## ndufb6.S NADH dehydrogenase [ubiquinone] 1 beta subcomplex subunit 6, Xenopus laevis [A0A1L8HNU3]

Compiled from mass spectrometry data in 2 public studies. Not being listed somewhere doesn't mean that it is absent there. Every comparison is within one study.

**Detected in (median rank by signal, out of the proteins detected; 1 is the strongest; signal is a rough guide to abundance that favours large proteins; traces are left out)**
• animal cap blastomeres: rank 490 of 740 (1 study)

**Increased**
• Xenopus laevis A6-MCI kidney epithelial cells (inducible Multicilin); dexamethasone (48 h) vs not induced: 1.6-fold (n=3)
• Xenopus laevis A6-MCI kidney epithelial cells (inducible Multicilin); dexamethasone (72 h) vs not induced: 1.7-fold (n=3)